**Mouse MEL erythroleukemia cells after six days in reduced folate: polar metabolome changes**

MEL cells, a mouse erythroid leukemia line, were grown for six days in 100 nM instead of 2,000 nM folic acid. Their polar metabolites were then measured by targeted HILIC LC-MS. Folate supplies one-carbon units for converting serine to glycine, for thymidylate synthesis from dUMP, and for de novo purine synthesis.

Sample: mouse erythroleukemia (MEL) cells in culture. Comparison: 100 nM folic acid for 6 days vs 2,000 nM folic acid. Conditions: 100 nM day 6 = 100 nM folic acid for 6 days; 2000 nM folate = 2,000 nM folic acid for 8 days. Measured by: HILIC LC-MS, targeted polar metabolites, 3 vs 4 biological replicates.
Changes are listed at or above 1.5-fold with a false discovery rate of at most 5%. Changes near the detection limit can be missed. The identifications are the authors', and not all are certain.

Of 136 compounds tested, 24 were higher and 24 lower in “100 nM day 6” than in “2000 nM folate”.

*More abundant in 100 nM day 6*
Serine: 31x
dUMP: 11x
NADPH: 5.6x
Uracil: 5.3x
Cystathionine: 5.1x
Choline: 4.7x
Cytidine: 4.7x
Glycineamide ribonucleotide: 4.4x
Lysine: 3.4x
PRPP: 2.9x
Aspartic acid: 2.8x
Hypotaurine: 2.6x
Glucose: 2.5x
Phosphoethanolamine: 2.4x
Phenylalanine: 2.4x
Tryptophan: 2.2x
Creatine: 2.1x
Threonine: 2.1x
Pantothenic acid: 1.9x
Ribose 1-phosphate: 1.8x
Hydroxyproline or 5-Aminolevulinic acid: 1.7x
dCTP: 1.6x
Methionine: 1.5x
AICAR: 1.5x

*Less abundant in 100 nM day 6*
CAR 3:0: 9.7x
Lactic acid: 4.9x
Sedoheptulose 7-phosphate: 4.1x
CAR 4:0: 3.7x
N-Acetylserine: 3.2x
Argininosuccinic acid: 2.8x
N-Acetylglutamic acid: 2.8x
3-Methyl-2-oxopentanoic acid: 2.7x
N-Acetylmethionine: 2.7x
N-Acetylcysteine: 2.5x
Quinolinic acid: 2.3x
Pyruvic acid: 2.2x
Succinyl-CoA: 2x
N-Formylmethionine: 1.9x
Betaine: 1.9x
Glycerol 3-phosphate: 1.8x
Fructose 1,6-bisphosphate: 1.8x
Dihydroxyacetone phosphate: 1.8x
CAR 2:0: 1.7x
dATP: 1.7x
Fumaric acid: 1.7x
Inosine: 1.6x
Nicotinamide: 1.5x
Proline: 1.5x

Serine and dUMP are the largest increases, consistent with limited folate-dependent serine catabolism and thymidylate synthesis. Lactate and several glycolytic intermediates are lower, including fructose 1,6-bisphosphate, dihydroxyacetone phosphate and pyruvate. Folate restriction also pushes these cells toward erythroid differentiation, so part of the profile may reflect a change in cell state.